# Oryza sativa LOC_Os03g64020, Expressed protein

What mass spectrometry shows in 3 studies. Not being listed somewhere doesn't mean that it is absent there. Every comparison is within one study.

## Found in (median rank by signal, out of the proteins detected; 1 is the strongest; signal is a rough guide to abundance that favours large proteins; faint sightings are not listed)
- leaf (Oryza sativa with Magnaporthe oryzae) — rank 93 of 2300 (1 study)
- leaf — rank 1000 of 4500 (2 studies, 89 to 2000)
- shoot — rank 2100 of 4300 (1 study)
- shoot (Oryza sativa with Rhizoctonia solani) — rank 2400 of 4300 (1 study)